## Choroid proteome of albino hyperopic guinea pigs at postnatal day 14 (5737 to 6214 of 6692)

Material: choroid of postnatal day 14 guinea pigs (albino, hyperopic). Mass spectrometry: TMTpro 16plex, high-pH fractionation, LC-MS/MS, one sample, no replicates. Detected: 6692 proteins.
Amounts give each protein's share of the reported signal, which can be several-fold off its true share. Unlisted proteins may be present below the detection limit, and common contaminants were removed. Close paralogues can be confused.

Gene,Name,Abundance (ppm)
PGPEP1,Uncharacterized protein,8.1
NOL11,NUC205 domain-containing protein,8.1
ELAC1,Uncharacterized protein,8.1
LOC100725052,Peptidase M60 domain-containing protein,8.1
SMPDL3A,Metallophos domain-containing protein,8.1
DENND1A,UDENN domain-containing protein,8.1
EVI2B,Uncharacterized protein,8
SCARF1,Uncharacterized protein,8
SIX3,SIX homeobox 3,8
BTK,Tyrosine-protein kinase,8
MTUS1,Uncharacterized protein,8
AAGAB,Uncharacterized protein,8
NPR1,Guanylate cyclase,8
CYHR1,TRAF-type domain-containing protein,7.9
ECSIT,ECSIT_Cterm domain-containing protein,7.9
CPED1,Uncharacterized protein,7.9
LOC100714742,C-type lectin domain-containing protein,7.9
PCTP,START domain-containing protein,7.9
FAM234B,Uncharacterized protein,7.9
BCO2,Uncharacterized protein,7.9
CRTC1,Uncharacterized protein,7.9
Gtf2e2,Transcription initiation factor IIE subunit beta,7.9
TBC1D7,Rab-GAP TBC domain-containing protein,7.9
ZDHHC20,Palmitoyltransferase,7.9
OSBPL10,Oxysterol-binding protein,7.9
ELOVL1,Elongation of very long chain fatty acids protein,7.8
SCAPER,U1-type domain-containing protein,7.8
NDUFAF3,Uncharacterized protein,7.8
MIF4GD,MIF4G domain-containing protein,7.8
ARHGAP42,Uncharacterized protein,7.8
CDKN2C,ANK_REP_REGION domain-containing protein,7.7
REL,RHD domain-containing protein,7.7
KDM2A,Uncharacterized protein,7.7
SNX16,PX domain-containing protein,7.7
INTS11,Uncharacterized protein,7.7
NDEL1,NUDE_C domain-containing protein,7.7
H0VCZ7,Fork-head domain-containing protein,7.7
Gk,Uncharacterized protein,7.7
HEATR6,DUF4042 domain-containing protein,7.7
USF1,BHLH domain-containing protein,7.6
ZNF652,Uncharacterized protein,7.6
TRIM65,Uncharacterized protein,7.6
Mrpl23,Uncharacterized protein,7.6
H0W3F4,Myotubularin phosphatase domain-containing protein,7.6
RB1CC1,ATG11 domain-containing protein,7.6
TUB,Tubby-like protein,7.6
CEMIP2,G8 domain-containing protein,7.6
PUS7,TRUD domain-containing protein,7.5
SUOX,Cytochrome b5 heme-binding domain-containing protein,7.5
SMYD1,Uncharacterized protein,7.5
MLF2,Uncharacterized protein,7.5
NAT9,N-acetyltransferase domain-containing protein,7.5
TGFB3,Transforming growth factor beta,7.4
C5orf22,Uncharacterized protein,7.4
ANKRD16,ANK_REP_REGION domain-containing protein,7.4
Rbbp5,WD_REPEATS_REGION domain-containing protein,7.4
MPP7,Uncharacterized protein,7.4
Sestd1,CRAL-TRIO domain-containing protein,7.4
TENM3,Uncharacterized protein,7.4
MTSS1L,"MTSS1L, I-BAR domain containing",7.4
NSD2,Histone-lysine N-methyltransferase,7.4
UBR3,E3 ubiquitin-protein ligase,7.4
ORMDL1,ORM1-like protein,7.4
RBL2,Uncharacterized protein,7.4
TMEM168,Uncharacterized protein,7.4
HPS5,Hermansky-Pudlak syndrome 5 protein homolog,7.4
APBA1,Uncharacterized protein,7.3
CAMK1D,Calcium/calmodulin dependent protein kinase ID,7.3
MRPS33,Uncharacterized protein,7.3
NATD1,N-acetyltransferase domain-containing protein,7.3
SEC14L1,Uncharacterized protein,7.3
PIK3AP1,DBB domain-containing protein,7.3
P3H2,Fe2OG dioxygenase domain-containing protein,7.3
ATP11B,Phospholipid-transporting ATPase,7.3
Utp14a,Uncharacterized protein,7.3
CTDP1,Uncharacterized protein,7.3
AVEN,Uncharacterized protein,7.3
PARVG,Uncharacterized protein,7.3
Hspb2,SHSP domain-containing protein,7.2
INTS14,VWFA domain-containing protein,7.2
THBS2,Uncharacterized protein,7.2
SLC35F6,Solute carrier family 35 member F6,7.2
SLC12A5,Uncharacterized protein,7.2
KLHDC8B,Uncharacterized protein,7.2
WWC3,Uncharacterized protein,7.2
Hgsnat,Uncharacterized protein,7.2
Apobr,Uncharacterized protein,7.2
PARN,R3H domain-containing protein,7.1
AIPL1,TPR_REGION domain-containing protein,7.1
DXO,RAI1 domain-containing protein,7.1
ADGRL3,Adhesion G protein-coupled receptor L3,7.1
MBL2,C-type lectin domain-containing protein,7.1
TUT4,Uncharacterized protein,7.1
ATG2A,Uncharacterized protein,7.1
C12orf43,Protein CUSTOS,7.1
Gpr89a,Golgi pH regulator,7.1
TRIM72,Uncharacterized protein,7.1
EPM2AIP1,Uncharacterized protein,7.1
TNLG6A,Tumor necrosis factor ligand superfamily member,7.1
Smg8,Uncharacterized protein,7.1
MCF2L,Uncharacterized protein,7
ATG13,Autophagy-related protein 13,7
GLMN,"Glomulin, FKBP associated protein",7
ITPRIP,Mab-21 domain-containing protein,7
FBXO30,Uncharacterized protein,7
CCNK,Uncharacterized protein,7
VPS37A,VPS37 C-terminal domain-containing protein,7
SEMA4A,Sema domain-containing protein,7
LOC100715128,Tripartite motif containing 38,7
RIF1,Replication timing regulatory factor 1,7
PGS1,CDP-diacylglycerol--glycerol-3-phosphate 3-phosphatidyltransferase,7
Il18,Interleukin-18,7
IFT81,Intraflagellar transport 81,7
ICA1,AH domain-containing protein,6.9
YJU2,YJU2 splicing factor homolog,6.9
QPCTL,Peptidase_M28 domain-containing protein,6.9
ACBD6,Uncharacterized protein,6.9
NVL,Uncharacterized protein,6.9
MRPL13,Uncharacterized protein,6.9
C6orf47,Uncharacterized protein,6.9
DCLK2,Doublecortin like kinase 2,6.9
SYNRG,Synergin gamma,6.9
PSMG4,Uncharacterized protein,6.9
NOP14,Uncharacterized protein,6.9
LDAH,Uncharacterized protein,6.8
VAMP4,V-SNARE coiled-coil homology domain-containing protein,6.8
FAM118A,SIR2_2 domain-containing protein,6.8
LCP2,SH2 domain-containing protein,6.8
SLC25A35,Uncharacterized protein,6.8
KCTD3,Potassium channel tetramerization domain containing 3,6.8
PHYKPL,Uncharacterized protein,6.8
HPS3,Uncharacterized protein,6.8
UMAD1,UBAP1-MVB12-associated (UMA) domain containing 1,6.8
NTN4,Uncharacterized protein,6.8
MKRN1,Uncharacterized protein,6.8
RHBDF2,Rhomboid domain-containing protein,6.8
TRPT1,Uncharacterized protein,6.7
PLBD1,Phospholipase B-like,6.7
TMEM160,Uncharacterized protein,6.7
GLS2,Glutaminase 2,6.7
BIRC2,Uncharacterized protein,6.7
USP6NL,Rab-GAP TBC domain-containing protein,6.7
NOC2L,Uncharacterized protein,6.7
SLC1A4,Uncharacterized protein,6.7
COMP,Uncharacterized protein,6.7
MED15,Mediator of RNA polymerase II transcription subunit 15,6.7
UTP18,Uncharacterized protein,6.7
NCKIPSD,SH3 domain-containing protein,6.7
NYNRIN,Integrase catalytic domain-containing protein,6.7
DDR2,Discoidin domain receptor tyrosine kinase 2,6.7
LOC100732684,ATP binding cassette subfamily B member 1,6.7
E2F4,E2F_TDP domain-containing protein,6.7
P2rx4,Purinergic receptor P2X4 subunit variant 2,6.7
PTPMT1,TYR_PHOSPHATASE_2 domain-containing protein,6.6
EPHA4,Uncharacterized protein,6.6
Clcn5,Chloride channel protein,6.6
TIMM29,Uncharacterized protein,6.6
VSNL1,Uncharacterized protein,6.6
GSKIP,DUF727 domain-containing protein,6.6
ITGAL,VWFA domain-containing protein,6.6
SAMD9,SAM domain-containing protein,6.6
PRKN,E3 ubiquitin-protein ligase parkin,6.6
COL5A2,Uncharacterized protein,6.6
EPHA2,EPH receptor A2,6.6
WDTC1,Uncharacterized protein,6.6
MTRR,Uncharacterized protein,6.6
GPN3,GPN-loop GTPase 3,6.6
C4orf33,Uncharacterized protein,6.6
FN3K,Uncharacterized protein,6.5
ARID2,AT-rich interaction domain 2,6.5
MRPS25,L51_S25_CI-B8 domain-containing protein,6.5
ZFP36L1,Uncharacterized protein,6.5
ZSCAN26,Uncharacterized protein,6.5
SHPRH,Uncharacterized protein,6.5
MRPL14,Uncharacterized protein,6.5
TWISTNB,SHS2_Rpb7-N domain-containing protein,6.5
WWP2,E3 ubiquitin-protein ligase,6.5
FGFR1OP2,Uncharacterized protein,6.4
EIF2AK4,Uncharacterized protein,6.4
NAT14,N-acetyltransferase domain-containing protein,6.4
CDC37L1,CDC37_M domain-containing protein,6.4
HK2,Uncharacterized protein,6.4
CWF19L1,Uncharacterized protein,6.4
STARD7,START domain-containing protein,6.4
JOSD2,Josephin domain-containing protein,6.4
RICTOR,RPTOR independent companion of MTOR complex 2,6.3
Ifi30,Interferon-gamma-inducible-lysosomal thiol reductase,6.3
GPR37,G_PROTEIN_RECEP_F1_2 domain-containing protein,6.3
RTKN,PH domain-containing protein,6.3
HEG1,Uncharacterized protein,6.3
ADAP1,Uncharacterized protein,6.3
C1orf52,Uncharacterized protein,6.3
ALX4,Uncharacterized protein,6.3
PLA2G12B,Uncharacterized protein,6.2
NDUFAF4,Uncharacterized protein,6.2
DLC1,Uncharacterized protein,6.2
TATDN3,Uncharacterized protein,6.2
TSPAN3,Tetraspanin,6.2
CLCN6,Chloride channel protein,6.2
TIMMDC1,Uncharacterized protein,6.2
MRPL9,RIBOSOMAL_L9 domain-containing protein,6.2
ARHGAP9,Uncharacterized protein,6.2
RSPRY1,Uncharacterized protein,6.2
HEATR1,BP28CT domain-containing protein,6.2
PSMG3,Uncharacterized protein,6.2
MST1,Uncharacterized protein,6.2
UBAP2,UBA domain-containing protein,6.2
Tpcn1,Two pore channel 1,6.2
PDF,Peptide deformylase,6.1
ATXN1,AXH domain-containing protein,6.1
PDE8A,Phosphodiesterase,6.1
AP4S1,AP complex subunit sigma,6.1
Dnajb6,J domain-containing protein,6.1
CACNB3,SH3 domain-containing protein,6.1
SRGAP1,Uncharacterized protein,6.1
ADAP2,ArfGAP with dual PH domains 2,6.1
C7orf43,Trafficking protein particle complex subunit 14,6.1
MICALL2,Uncharacterized protein,6.1
INTS10,Uncharacterized protein,6.1
FKBPL,TPR_REGION domain-containing protein,6.1
CASP6,Uncharacterized protein,6.1
HSD17B8,Uncharacterized protein,6.1
ZFAND6,Uncharacterized protein,6
MFSD6,MFS_1_like domain-containing protein,6
MROH1,Uncharacterized protein,6
SFRP2,Uncharacterized protein,6
CHM,Rab proteins geranylgeranyltransferase component A,6
PRKAB2,AMPKBI domain-containing protein,6
PLAT,Plasminogen activator,6
TARSL2,AA_TRNA_LIGASE_II domain-containing protein,6
VPS72,YL1_C domain-containing protein,6
WRAP53,WD_REPEATS_REGION domain-containing protein,6
NRM,Uncharacterized protein,6
NCF2,Uncharacterized protein,6
DHX32,Uncharacterized protein,6
MRPL22,Uncharacterized protein,6
DYNC2LI1,Uncharacterized protein,6
HDAC11,Hist_deacetyl domain-containing protein,6
SOS2,Uncharacterized protein,5.9
GTF2A1,Uncharacterized protein,5.9
EXT2,Uncharacterized protein,5.9
CHIT1,Glyco_18 domain-containing protein,5.9
TMEM26,Transmembrane protein 26,5.9
Mak16,Protein MAK16 homolog,5.9
ATP9B,Phospholipid-transporting ATPase,5.9
COL8A2,C1q domain-containing protein,5.9
Pla2g7,Platelet-activating factor acetylhydrolase,5.9
STX1A,t-SNARE coiled-coil homology domain-containing protein,5.9
MRPL10,Uncharacterized protein,5.9
PRRC2B,BAT2_N domain-containing protein,5.9
PSME4,Uncharacterized protein,5.8
SULF2,Extracellular sulfatase,5.8
ATP11C,Phospholipid-transporting ATPase,5.8
LDB1,LID domain-containing protein,5.8
C15orf40,Uncharacterized protein,5.8
SRR,PALP domain-containing protein,5.8
COIL,Coilin_N domain-containing protein,5.8
KATNB1,Katanin p80 WD40 repeat-containing subunit B1,5.8
lcncavp6,Allergen lipocalin Cav-p-6,5.7
DVL2,Uncharacterized protein,5.7
ANKRD27,Uncharacterized protein,5.7
ZC3HAV1L,HTH_53 domain-containing protein,5.7
MED12,Med12 domain-containing protein,5.7
SSBP3,Uncharacterized protein,5.7
PIH1D1,Uncharacterized protein,5.7
METTL14,Uncharacterized protein,5.7
MIOX,Uncharacterized protein,5.7
MAGI2,Uncharacterized protein,5.6
TMEM259,Uncharacterized protein,5.6
PRKD2,Serine/threonine-protein kinase,5.6
KBTBD2,BTB domain-containing protein,5.6
REPS2,Uncharacterized protein,5.6
RPP38,Ribosomal_L7Ae domain-containing protein,5.6
PLEKHA1,Uncharacterized protein,5.6
NFYB,CBFD_NFYB_HMF domain-containing protein,5.6
ANAPC13,Uncharacterized protein,5.6
TDG,UDG domain-containing protein,5.6
MIB1,Uncharacterized protein,5.6
PIPOX,DAO domain-containing protein,5.6
AP5B1,Uncharacterized protein,5.5
ETNK1,Uncharacterized protein,5.5
SLC7A6OS,Iwr1 domain-containing protein,5.5
CRIM1,Uncharacterized protein,5.5
BUD23,Uncharacterized protein,5.5
ATP5MD,ATP synthase membrane subunit k,5.5
ZEB1,Uncharacterized protein,5.4
SRGAP3,Uncharacterized protein,5.4
EXOSC3,KH_dom_type_1 domain-containing protein,5.4
WDR75,Uncharacterized protein,5.4
SMPD1,Sphingomyelin phosphodiesterase,5.4
TJAP1,Uncharacterized protein,5.4
GJA4,Gap junction protein,5.4
DHX37,Uncharacterized protein,5.4
SESN1,Uncharacterized protein,5.4
MRPL55,Uncharacterized protein,5.4
Ppil3,Peptidyl-prolyl cis-trans isomerase,5.4
A0A286XK55,Miro domain-containing protein,5.4
ORAI1,Uncharacterized protein,5.4
ATF7IP,Fibronectin type-III domain-containing protein,5.4
PDE10A,Phosphodiesterase,5.4
GPATCH8,Uncharacterized protein,5.4
LENG8,PCI domain-containing protein,5.4
AKAP1,Tudor domain-containing protein,5.4
PRAF2,PRA1 family protein,5.3
IGHMBP2,Uncharacterized protein,5.3
PLD5,Uncharacterized protein,5.3
ZFYVE26,FYVE-type domain-containing protein,5.3
ULK3,Protein kinase domain-containing protein,5.3
ANKRD50,ANK_REP_REGION domain-containing protein,5.3
LPXN,Uncharacterized protein,5.3
PBX1,Homeobox domain-containing protein,5.3
CARD19,Uncharacterized protein,5.3
CNOT4,Uncharacterized protein,5.3
NBN,Nibrin,5.3
HSF1,HSF_DOMAIN domain-containing protein,5.3
TMA16,Uncharacterized protein,5.3
DLG4,Uncharacterized protein,5.3
B4GALT4,Uncharacterized protein,5.2
LMF1,Lipase maturation factor,5.2
EXOSC4,Uncharacterized protein,5.2
ZDHHC24,Palmitoyltransferase,5.2
SESN3,Uncharacterized protein,5.2
MCL1,"MCL1, BCL2 family apoptosis regulator",5.2
KRT5,IF rod domain-containing protein,5.2
KRI1,Kri1_C domain-containing protein,5.2
KLHL22,BTB domain-containing protein,5.2
HECW2,Uncharacterized protein,5.2
CEPT1,Uncharacterized protein,5.2
Ramp2,Uncharacterized protein,5.1
SLCO3A1,Solute carrier organic anion transporter family member,5.1
HGH1,Uncharacterized protein,5.1
ARL5A,Uncharacterized protein,5.1
MYL4,Uncharacterized protein,5.1
ATP7A,ATPase copper transporting alpha,5.1
SMC2,Structural maintenance of chromosomes protein,5.1
Atg9a,Autophagy-related protein 9,5.1
AK6,Adenylate kinase isoenzyme 6,5.1
JPH2,Uncharacterized protein,5
IREB2,Iron responsive element binding protein 2,5
Cfap298,Uncharacterized protein,5
ZBTB1,Uncharacterized protein,5
FHL5,Uncharacterized protein,5
NUP85,Nuclear pore complex protein Nup85,5
AFAP1L1,Uncharacterized protein,5
TAF4,TAFH domain-containing protein,5
FBXO38,F-box domain-containing protein,5
TAF7,TAFII55_N domain-containing protein,5
Far1,Fatty acyl-CoA reductase,5
PMM1,Phosphomannomutase,5
IFT88,Uncharacterized protein,5
PPCDC,Flavoprotein domain-containing protein,5
WDR73,Uncharacterized protein,5
EXD2,3'-5' exonuclease domain-containing protein,5
KAT8,Histone acetyltransferase,4.9
SRD5A3,S5A_REDUCTASE domain-containing protein,4.9
HTATIP2,NAD(P)-bd_dom domain-containing protein,4.9
KSR1,Uncharacterized protein,4.9
IQSEC2,SEC7 domain-containing protein,4.9
TIMM17B,Mitochondrial import inner membrane translocase subunit TIM17,4.9
EP400,Uncharacterized protein,4.9
RXRB,Uncharacterized protein,4.9
Dcun1d3,DCN1-like protein,4.9
MAP3K6,Protein kinase domain-containing protein,4.9
LRMP,"Inositol 1,4,5-triphosphate receptor associated 2",4.9
TMEM134,Uncharacterized protein,4.9
STXBP5,V-SNARE coiled-coil homology domain-containing protein,4.9
FGFR1OP,LisH domain-containing protein,4.9
MRPS10,Ribosomal_S10 domain-containing protein,4.9
TRNAU1AP,RRM domain-containing protein,4.8
PTDSS1,Phosphatidylserine synthase 1,4.8
DGKE,Diacylglycerol kinase,4.8
Bod1,Uncharacterized protein,4.8
CCDC127,Uncharacterized protein,4.8
GDAP2,Macro domain-containing protein,4.8
MRPL43,L51_S25_CI-B8 domain-containing protein,4.8
MVB12B,Uncharacterized protein,4.8
ITFG1,Uncharacterized protein,4.8
AP4E1,AP-4 complex subunit epsilon,4.8
Bbs1,BBS1 domain-containing protein,4.8
CRTC2,Uncharacterized protein,4.8
PPM1L,PPM-type phosphatase domain-containing protein,4.8
GFRA2,GDNF family receptor alpha,4.7
SNX25,Uncharacterized protein,4.7
NCF1,Uncharacterized protein,4.7
DNAAF5,Uncharacterized protein,4.7
PITPNM2,DDHD domain-containing protein,4.7
ARHGAP32,Uncharacterized protein,4.7
RABEPK,Uncharacterized protein,4.7
PXYLP1,Uncharacterized protein,4.7
YIF1B,Uncharacterized protein,4.7
MAST4,Uncharacterized protein,4.7
ACOT8,Uncharacterized protein,4.7
POP1,Uncharacterized protein,4.7
STARD3NL,MENTAL domain-containing protein,4.7
ABCA5,ATP binding cassette subfamily A member 5,4.6
ZSWIM8,SWIM-type domain-containing protein,4.6
SMIM7,Uncharacterized protein,4.6
Esf1,NUC153 domain-containing protein,4.6
PHKA1,Phosphorylase b kinase regulatory subunit,4.6
Q78EI8,Paf-acetylhydrolase,4.6
ASAP3,Uncharacterized protein,4.6
PRKD3,Serine/threonine-protein kinase,4.6
MYH7B,Uncharacterized protein,4.6
SPINT2,Uncharacterized protein,4.6
Alg1,Uncharacterized protein,4.6
INO80,Uncharacterized protein,4.6
CRADD,Uncharacterized protein,4.6
NRN1L,Uncharacterized protein,4.6
H0UZN0,"SPG11 vesicle trafficking associated, spatacsin",4.6
KATNA1,Katanin p60 ATPase-containing subunit A1,4.6
DNAJA4,Uncharacterized protein,4.6
MED1,Mediator of RNA polymerase II transcription subunit 1,4.6
CDKN2AIPNL,XRN2-binding (XTBD) domain-containing protein,4.5
PARP10,Poly [ADP-ribose] polymerase,4.5
MTIF2,Tr-type G domain-containing protein,4.5
Kifap3,Uncharacterized protein,4.5
AP5S1,Uncharacterized protein,4.5
MED4,Mediator of RNA polymerase II transcription subunit 4,4.5
KRT19,IF rod domain-containing protein,4.5
IPO8,Importin N-terminal domain-containing protein,4.5
PPP1R1A,Uncharacterized protein,4.5
Dus3l,tRNA-dihydrouridine(47) synthase,4.5
NDOR1,NADPH-dependent diflavin oxidoreductase 1,4.5
HPCAL4,Uncharacterized protein,4.5
PYROXD2,Amino_oxidase domain-containing protein,4.5
A0A286XFV3,Uncharacterized protein,4.4
FTSJ3,pre-rRNA processing protein FTSJ3,4.4
CCDC97,DUF2052 domain-containing protein,4.4
TEX10,Ipi1_N domain-containing protein,4.4
PROM1,Uncharacterized protein,4.4
NDUFAF2,NADH:ubiquinone oxidoreductase complex assembly factor 2,4.4
FREM2,Uncharacterized protein,4.4
BCL2L2,BH4_2 domain-containing protein,4.4
XPNPEP3,AMP_N domain-containing protein,4.4
UIMC1,RAP80_UIM domain-containing protein,4.4
TNRC6B,Uncharacterized protein,4.4
TANGO6,Transport and golgi organization 6 homolog,4.4
MYOZ2,Uncharacterized protein,4.4
TTC13,Uncharacterized protein,4.4
SBNO1,Uncharacterized protein,4.3
COPS7B,PCI domain-containing protein,4.3
RBM15B,Uncharacterized protein,4.3
GSTCD,GST C-terminal domain-containing protein,4.3
GALNT3,Polypeptide N-acetylgalactosaminyltransferase,4.3
TOX4,HMG box domain-containing protein,4.3
HSD3B7,3Beta_HSD domain-containing protein,4.3
COI,Cytochrome c oxidase subunit 1,4.3
N6AMT1,MTS domain-containing protein,4.3
ANKIB1,RBR-type E3 ubiquitin transferase,4.3
ST3GAL4,Uncharacterized protein,4.2
LRCH1,Calponin-homology (CH) domain-containing protein,4.2
ABHD17B,Hydrolase_4 domain-containing protein,4.2
MAU2,Uncharacterized protein,4.2
POLI,UmuC domain-containing protein,4.2
GTF2H1,Uncharacterized protein,4.2
AMMECR1L,AMMECR1 domain-containing protein,4.2
RAPGEF3,Uncharacterized protein,4.2
SNCB,Beta-synuclein,4.2
RANBP9,Uncharacterized protein,4.2
TSR1,Bms1-type G domain-containing protein,4.2
PDGFRL,Uncharacterized protein,4.2
CEP55,EABR domain-containing protein,4.2
MMAA,Uncharacterized protein,4.2
KDM5A,Lysine demethylase 5A,4.2
Shb,SH2 domain-containing protein,4.1
CMC1,COX assembly mitochondrial protein,4.1
EP300,Uncharacterized protein,4.1
MRPS24,Uncharacterized protein,4.1
GAB2,PH domain-containing protein,4.1
GPT2,Aminotran_1_2 domain-containing protein,4.1
TUBGCP5,Gamma-tubulin complex component,4.1
CARD10,Caspase recruitment domain family member 10,4.1
A0A481WVH7,Sirtuin 6,4.1
Senp3,ULP_PROTEASE domain-containing protein,4.1
MAP4K3,Mitogen-activated protein kinase kinase kinase kinase,4.1
RAB3IP,RAB3A interacting protein,4.1
POMGNT1,ILEI domain-containing protein,4.1
PRDM16,Uncharacterized protein,4.1